## Rattus norvegicus Cfap300 (Cilia- and flagella-associated protein 300) [Q68FQ4]

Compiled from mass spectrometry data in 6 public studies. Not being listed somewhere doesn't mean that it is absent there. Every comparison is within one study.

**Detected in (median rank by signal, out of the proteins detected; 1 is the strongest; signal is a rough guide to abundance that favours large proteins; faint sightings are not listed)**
  testis; #1400 of 2900 (3 studies, 1300 to 1600)
  neurointermediate lobe of pituitary; #2700 of 7800 (1 study)
  INS-1E cells; #4000 of 10000 (1 study)
  heart primordium; #3700 of 7200 (1 study)
  primitive heart tube; #4400 of 7100 (1 study)

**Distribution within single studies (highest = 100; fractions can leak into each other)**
  testis 100, lung 32

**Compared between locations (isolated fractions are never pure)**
  testis vs liver, both fresh frozen [Rattus norvegicus]: quantified only in testis frozen (n=4)
  testis vs kidney [Rattus norvegicus]: quantified only in testis (n=4)